== tpp1 Tripeptidyl-peptidase 1, Danio rerio ==

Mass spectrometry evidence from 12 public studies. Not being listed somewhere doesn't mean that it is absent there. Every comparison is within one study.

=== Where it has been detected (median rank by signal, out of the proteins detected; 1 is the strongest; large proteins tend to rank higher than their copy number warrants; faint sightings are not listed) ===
* gastrointestinal tract — rank 170 of 1700 (1 study)
* PAC2 cells — rank 740 of 6400 (1 study)
* embryo — rank 1200 of 5700 (2 studies, 540 to 1900)
* larva — rank 980 of 3500 (2 studies, 380 to 1600)
* retina — rank 680 of 1300 (1 study)
* liver — rank 1400 of 5200 (1 study)
* endothelial cells — rank 1300 of 2000 (1 study)
* larval trunk — rank 2200 of 5700 (1 study)
* atrium — rank 2600 of 5300 (1 study)
* ventricle — rank 2800 of 5000 (1 study)

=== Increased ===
* bbs1 knockout vs wild type [whole eyes of adult zebrafish]: quantified only in bbs1 knockout (n=4)
* day 28 (late stationary phase) vs day 4 (early exponential phase) [zebrafish PAC2 embryonic cell line cultured cells]: 2.2-fold (n=3)